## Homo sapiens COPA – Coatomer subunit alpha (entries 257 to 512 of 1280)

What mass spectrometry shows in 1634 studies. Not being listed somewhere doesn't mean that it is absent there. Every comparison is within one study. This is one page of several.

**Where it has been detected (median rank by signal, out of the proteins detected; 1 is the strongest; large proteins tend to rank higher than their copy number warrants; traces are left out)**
• NCI-H1650 cells	#210 of 3300 (1 study)
• U937 cells	#270 of 5400 (6 studies, 120 to 370)
• skeletal muscle myotubes	#220 of 3400 (2 studies, 35 to 400)
• cortical organoids	#260 of 4900 (4 studies, 130 to 380)
• BPH1 cells	#150 of 1600 (1 study)
• testis	#230 of 3900 (2 studies, 130 to 340)
• RD cells	#330 of 7700 (2 studies, 320 to 340)
• ML-2 cells	#290 of 5800 (1 study)
• stem cell-derived cardiomyocyte aggregates	#240 of 4000 (1 study)
• OCI-AML5 cells	#290 of 5900 (1 study)
• ECRF24 cells	#220 of 3300 (1 study)
• T47D cells	#250 of 4300 (8 studies, middle half 120 to 490)
• OCI-AML3 cells	#250 of 4300 (3 studies, 210 to 580)
• THP-1 macrophages	#240 of 4000 (10 studies, middle half 170 to 580)
• MRC-5 cells	#230 of 3500 (3 studies, 64 to 270)
• LNCaP AI cells	#310 of 6700 (1 study)
• dermal microvascular endothelial cells	#320 of 6700 (2 studies, 78 to 550)
• adipocytes	#240 of 3700 (2 studies, 49 to 420)
• chorionic villi	#130 of 1100 (2 studies, 48 to 210)
• kidney tubulointerstitium	#320 of 6800 (1 study)
• KG-1a cells	#300 of 6000 (1 study)
• lung tumor	#270 of 4700 (5 studies, 72 to 760)
• medulloblastoma tumor	#360 of 8300 (1 study)
• medulloblastoma	#340 of 7700 (2 studies, 340 to 350)
• A549 cells (Homo sapiens with Influenza A virus)	#330 of 7100 (4 studies, 220 to 600)
• KG-1 cells	#310 of 6000 (1 study)
• SIG-M5 cells	#300 of 5800 (1 study)
• EOL-1 cells	#310 of 5900 (1 study)
• aortic endothelial cells	#310 of 6100 (2 studies, 140 to 480)
• RPE1 cells	#220 of 3000 (5 studies, 110 to 490)
• monocytes (Homo sapiens with Zika virus)	#210 of 2800 (1 study)
• prostate cancer organoids	#340 of 7100 (1 study)
• RMG-1 cells	#200 of 2500 (1 study)
• tumor	#320 of 6200 (1 study)
• HT-1080 cells	#290 of 5000 (5 studies, 150 to 730)
• SET-2 cells	#320 of 5900 (1 study)
• A375 cells	#310 of 5600 (16 studies, middle half 270 to 530)
• KM12C cells	#340 of 6800 (1 study)
• SNU-387 cells	#330 of 6300 (2 studies, 12 to 650)
• CD34+ bone marrow cells	#270 of 4100 (1 study)
• HEL92.1.7 cells	#320 of 5800 (1 study)
• adipose tissue mast cells	#230 of 3000 (1 study)
• bone marrow mesenchymal stromal cells	#290 of 4800 (2 studies, 130 to 460)
• H292 cells	#170 of 1700 (1 study)
• NUGC-4 cells	#200 of 2300 (1 study)
• RKO cells	#310 of 5200 (9 studies, middle half 230 to 430)
• Kasumi-1 cells	#280 of 4500 (3 studies, 190 to 370)
• KURAMOCHI cells	#300 of 5100 (1 study)
• SKOV3-IP1 cells	#340 of 6300 (1 study)
• endothelial colony forming cells	#390 of 8300 (1 study)
• SK-N-BE(2) cells (Homo sapiens with Human alphaherpesvirus 3)	#320 of 5600 (1 study)
• pancreatic ductal adenocarcinoma xenograft (Homo sapiens with Mus musculus)	#230 of 2800 (1 study)
• KM12SM cells	#350 of 6700 (1 study)
• MKN cells	#200 of 2200 (1 study)
• PC-3 and PC-3M cells	#220 of 2600 (1 study)
• OVSAHO cells	#300 of 5000 (1 study)
• nasal mucosa	#210 of 2400 (2 studies, 110 to 320)
• MKN45 cells	#210 of 2400 (1 study)
• NCI-H1975 cells	#320 of 5500 (2 studies, 200 to 440)
• HUVEC-CS cells	#340 of 5900 (1 study)
• choroid plexus organoids	#350 of 6300 (1 study)
• CD34+ hematopoietic stem/progenitor cells	#360 of 7000 (1 study)
• iris	#230 of 2800 (1 study)
• induced neurons	#340 of 5900 (5 studies, 270 to 620)
• A549 cells (Homo sapiens with Severe acute respiratory syndrome coronavirus 2)	#280 of 4100 (4 studies, 160 to 870)
• bone marrow stromal cells	#230 of 2800 (2 studies, 130 to 340)
• embryonic stem cells	#370 of 7100 (6 studies, 160 to 950)
• A549 cells	#350 of 6200 (33 studies, middle half 240 to 610)
• SUM159PT cells	#330 of 5600 (6 studies, 82 to 660)
• QBI-293 cells	#370 of 7000 (1 study)
• SK-MEL-2 cells	#360 of 6600 (1 study)
• A1847 cells	#290 of 4400 (1 study)
• SK-OV-3 cells	#290 of 4400 (4 studies, 160 to 820)
• UMRC-2 cells	#220 of 2400 (1 study)
• colorectal tumor	#280 of 4000 (5 studies, 210 to 650)
• MNT-1 cells	#340 of 5800 (2 studies, 140 to 530)
• low-grade serous ovarian carcinoma cell lines	#330 of 5500 (1 study)
• N/TERT-1 keratinocytes	#370 of 6900 (1 study)
• WaGa cells (Homo sapiens with Merkel cell polyomavirus)	#290 of 4200 (1 study)
• kidney cortex	#310 of 4600 (2 studies, 140 to 470)
• trophoblast stem cells	#320 of 5200 (2 studies, 99 to 550)
• PLB-985 cells	#350 of 5900 (1 study)
• coronary artery smooth muscle cells	#270 of 3600 (2 studies, 260 to 280)
• LNCaP cells	#320 of 5000 (8 studies, middle half 230 to 440)
• nasal epithelium ALI culture	#300 of 4300 (1 study)
• iPSC-derived cardiac cells	#380 of 6800 (1 study)
• pancreatic tumor	#320 of 5100 (4 studies, 180 to 460)
• U-87 MG cells	#330 of 5200 (4 studies, 260 to 350)
• U2OS cells	#320 of 4800 (20 studies, middle half 200 to 530)
• 92-1 cells	#250 of 2900 (1 study)
• 2102Ep cells	#260 of 3200 (1 study)
• blood outgrowth endothelial cells	#420 of 8300 (1 study)
• RPMI-8226 cells	#320 of 4900 (3 studies, 240 to 600)
• Purkinje cells	#270 of 3400 (1 study)
• HepG2 cells	#350 of 5800 (21 studies, middle half 200 to 590)
• ES-2 cells	#320 of 4800 (1 study)
• THP-1 cells	#310 of 4400 (20 studies, middle half 200 to 430)
• mature monocyte-derived dendritic cells	#290 of 3800 (1 study)
• lung microvascular endothelial cells	#320 of 4600 (1 study)
• U251 cells	#350 of 5400 (3 studies, 250 to 520)
• MFM223 and MDA-MB-231 cells	#390 of 6900 (1 study)
• CHLA-266 cells	#250 of 2700 (1 study)
• CD8+ CAR-T cells	#380 of 6400 (1 study)
• MD55A3 cells	#410 of 7700 (1 study)
• astrocytes	#300 of 4000 (3 studies, 200 to 320)
• memory T cells	#350 of 5500 (1 study)
• nasal epithelium ALI culture (Homo sapiens with Severe acute respiratory syndrome coronavirus 2)	#310 of 4300 (1 study)
• T-REx-293 cells	#400 of 7100 (2 studies, 290 to 510)
• prostate	#240 of 2500 (4 studies, 88 to 1400)
• THP-1 cells (Homo sapiens with Mycobacterium marinum)	#260 of 3100 (1 study)
• paraganglioma	#280 of 3500 (1 study)
• PeTa cells	#290 of 3700 (1 study)
• skin fibroblasts	#300 of 3900 (10 studies, middle half 160 to 390)
• NCM460 cells	#180 of 1300 (1 study)
• blood platelets	#250 of 2600 (4 studies, 91 to 340)
• Panc-1 cells	#360 of 5600 (8 studies, middle half 330 to 460)
• granulosa cells	#310 of 4000 (4 studies, 240 to 580)
• peripheral blood leukocytes	#310 of 4100 (1 study)
• HPB-ALL cells	#280 of 3200 (1 study)
• bronchial epithelial cells (Homo sapiens with Severe acute respiratory syndrome coronavirus 2)	#360 of 5400 (1 study)
• MKL-1 cells (Homo sapiens with Merkel cell polyomavirus)	#310 of 3900 (1 study)
• NB4 cells	#340 of 4900 (2 studies, 340 to 350)
• kidney endothelial cells	#450 of 8500 (1 study)
• T24 cells	#330 of 4400 (4 studies, 100 to 900)
• lung endothelial cells	#460 of 8500 (1 study)
• astrocytes (Homo sapiens with Severe acute respiratory syndrome coronavirus 2)	#370 of 5600 (1 study)
• NT2-D1 cells	#340 of 4800 (1 study)
• vertebra bone marrow	#370 of 5400 (1 study)
• HT-29 cells	#420 of 7100 (6 studies, 150 to 990)
• bronchial epithelial cells (Homo sapiens with Severe acute respiratory syndrome-related coronavirus)	#370 of 5400 (1 study)
• CaOV3 cells	#360 of 5000 (1 study)
• gastric tumor tissue immune cells	#200 of 1600 (1 study)
• VCaP cells	#400 of 6300 (2 studies, 210 to 590)
• cardiac endothelial cells	#460 of 8400 (1 study)
• induced pluripotent stem cells	#420 of 7000 (20 studies, middle half 300 to 580)
• liver metastasis	#430 of 7000 (1 study)
• JeKo-1 cells	#380 of 5500 (1 study)
• HAP1 cells	#430 of 7000 (12 studies, middle half 210 to 610)
• induced hepatocytes	#390 of 5900 (1 study)
• A549-ACE2 cells	#380 of 5700 (3 studies, 170 to 600)
• brain endothelial cells	#470 of 8500 (1 study)
• triple-negative breast cancer cells	#240 of 2300 (1 study)
• colon	#340 of 4300 (8 studies, middle half 240 to 580)
• liver endothelial cells	#470 of 8400 (1 study)
• small intestine epithelium	#150 of 890 (1 study)
• 3D bone model	#300 of 3300 (1 study)
• BT-20 cells	#400 of 6000 (2 studies, 150 to 650)
• lung adenocarcinoma cells	#390 of 5600 (3 studies, 310 to 670)
• melanoma	#440 of 7300 (3 studies, 260 to 1100)
• AGS cells	#380 of 5300 (3 studies, 370 to 450)
• SW480 cells	#420 of 6500 (9 studies, middle half 330 to 630)
• Huh1 cells	#400 of 5900 (2 studies, 160 to 630)
• H4 neuroglioma cells	#310 of 3500 (1 study)
• ileum	#310 of 3500 (1 study)
• lymphoma cell lines	#500 of 9100 (1 study)
• HCT116 cells	#370 of 5100 (34 studies, middle half 270 to 530)
• liver spheroids	#320 of 3700 (2 studies, 170 to 470)
• SK-N-BE(2) cells	#420 of 6600 (2 studies, 320 to 520)
• dental plaque (microbial community with Homo sapiens)	#260 of 2500 (1 study)
• cholangiocytes	#450 of 7500 (1 study)
• MDA-MB-231 cells	#340 of 4100 (40 studies, middle half 210 to 460)
• CD4+ T cells	#380 of 5200 (4 studies, 300 to 670)
• HPAF-II cells	#270 of 2700 (3 studies, 230 to 290)
• ACHN cells	#310 of 3400 (1 study)
• NIH:OVCAR-3 cells	#370 of 4900 (1 study)
• HEK293T cells	#380 of 5100 (48 studies, middle half 260 to 570)
• A549-ACE2 cells (Homo sapiens with Severe acute respiratory syndrome coronavirus 2)	#400 of 5700 (3 studies, 180 to 600)
• HFE145 cells	#260 of 2400 (1 study)
• DAOY cells	#420 of 5900 (2 studies, 380 to 450)
• OECM-1 cells	#440 of 6700 (1 study)
• HL-60 cells	#360 of 4500 (6 studies, 110 to 3600)
• intestine	#280 of 2600 (1 study)
• cultured adipocytes	#420 of 6000 (1 study)
• patient-derived tumoroids	#440 of 6600 (1 study)
• MIA PaCa-2 cells	#390 of 5100 (13 studies, middle half 320 to 830)
• MCF7 cells	#360 of 4200 (36 studies, middle half 200 to 520)
• bile duct	#370 of 4600 (1 study)
• meningioma	#220 of 1600 (2 studies, 160 to 280)
• naive T cells	#400 of 5400 (1 study)
• Flp-In 293 cells	#480 of 7700 (1 study)
• activated CD4+ T cells	#320 of 3400 (1 study)
• pancreatic tumor stroma	#240 of 1900 (1 study)
• JHOC-5 cells	#460 of 6900 (2 studies, 360 to 560)
• WM-266-4 cells	#270 of 2500 (1 study)
• T-ALL cells	#380 of 4800 (2 studies, 340 to 420)
• dermal fibroblasts	#410 of 5300 (10 studies, middle half 300 to 680)
• HFE cells	#230 of 1700 (1 study)
• LOUCY cells	#340 of 3600 (1 study)
• MV4-11 cells	#440 of 6300 (6 studies, 230 to 720)
• H9 embryonic stem cells	#380 of 4600 (1 study)
• epithelium overlying fibroblastic foci	#280 of 2500 (1 study)
• PEER cells	#330 of 3400 (1 study)
• RD cells (Homo sapiens with Enterovirus A71)	#290 of 2600 (1 study)
• RS4;11 cells	#430 of 5800 (1 study)
• 3D intestinal model (Homo sapiens with Entamoeba histolytica)	#200 of 1200 (1 study)
• differentiated neural progenitor cells	#440 of 5900 (1 study)
• SW620 cells	#400 of 5000 (6 studies, 200 to 600)
• SH-SY5Y cells	#480 of 7100 (16 studies, middle half 270 to 610)
• hCMEC/D3 cells	#420 of 5500 (2 studies, 410 to 440)
• HFF-1 cells	#390 of 4700 (4 studies, 140 to 430)
• MOLT-16 cells	#330 of 3400 (1 study)
• iPSC-derived microglia	#400 of 4800 (4 studies, 87 to 630)
• A2780 cells	#450 of 6100 (4 studies, 360 to 1300)
• MOLM-13 cells	#400 of 4800 (4 studies, 280 to 830)
• limbal epithelial stem cells	#370 of 4100 (1 study)
• PL45 cells	#290 of 2500 (1 study)
• Expi293F cells	#340 of 3400 (1 study)
• neural stem cells	#530 of 8400 (2 studies, 500 to 560)
• breast milk	#120 of 460 (1 study)
• HSB-2 cells	#340 of 3300 (1 study)
• iPSC-derived cortical neurons	#430 of 5500 (2 studies, 210 to 650)
• Hs 766T cells	#290 of 2400 (2 studies, 250 to 320)
• 22Rv1 cells	#420 of 5100 (9 studies, middle half 260 to 540)
• Capan-2 cells	#290 of 2400 (3 studies, 210 to 320)
• SK-MEL-239 cells	#400 of 4700 (1 study)
• iPSC-derived astrocytes	#480 of 6800 (4 studies, 330 to 900)
• bronchial epithelial cells	#360 of 3700 (3 studies, 220 to 510)
• MO3.13 cells	#250 of 1800 (4 studies, 6 to 620)
• Mast97 cells	#550 of 8700 (1 study)
• HEK293 Flp-In cells	#540 of 8400 (1 study)
• Ishikawa cells	#430 of 5400 (2 studies, 190 to 680)
• trophectoderm-like cells	#550 of 8600 (1 study)
• glioma stem cells	#500 of 7000 (3 studies, 390 to 600)
• mature monocyte-derived dendritic cells (Homo sapiens with human herpesvirus 2)	#370 of 3800 (1 study)
• HSMM-C3 cells	#380 of 4100 (1 study)
• pluripotent stem cell-derived neurons	#380 of 4100 (1 study)
• monocyte-derived mature dendritic cells (Homo sapiens with Human alphaherpesvirus 2)	#370 of 3900 (1 study)
• liver	#410 of 4700 (21 studies, middle half 350 to 700)
• B-ALL cells	#260 of 1800 (1 study)
• metastatic pancreatic ductal adenocarcinoma tumor	#500 of 7000 (1 study)
• thyroid gland	#380 of 4000 (3 studies, 290 to 900)
• cardiac microtissue	#350 of 3300 (1 study)
• iPSC-derived podocytes	#350 of 3400 (1 study)
• IGROV1 cells	#440 of 5200 (1 study)
• CCRF-CEM cells	#360 of 3600 (1 study)
• H1299 cells	#520 of 7300 (3 studies, 450 to 860)
• A375R cells	#460 of 5600 (1 study)
• ERα-CALUX cells	#420 of 4700 (1 study)
• ALL-SIL cells	#350 of 3300 (1 study)
• dentate gyrus	#420 of 4900 (1 study)
• 451Lu cells	#380 of 4000 (1 study)
• MM.1S cells	#460 of 5600 (8 studies, middle half 260 to 520)
• prostate tumor orthograft (Homo sapiens with Mus musculus)	#330 of 3000 (1 study)
• 1411H cells	#280 of 2100 (1 study)
• astrocytes (Homo sapiens with Human immunodeficiency virus 1 with Severe acute respiratory syndrome coronavirus 2)	#460 of 5600 (1 study)
• differentiated neurons	#350 of 3200 (1 study)
• AC16 cells	#500 of 6500 (2 studies, 370 to 630)
• neuroepithelial stem cells	#350 of 3200 (1 study)
• HFF-1 cells (Homo sapiens with Monkeypox virus)	#340 of 3000 (1 study)
• CFPAC-1 cells	#290 of 2200 (2 studies, 290 to 300)
• induced regulatory T cells	#370 of 3500 (1 study)
• 3D intestinal model	#200 of 1100 (1 study)
• BLM cells	#550 of 7700 (1 study)
• SW48 cells	#360 of 3400 (1 study)
• K562 cells	#480 of 5900 (24 studies, middle half 270 to 740)
• SK-MEL-147 cells	#560 of 8000 (1 study)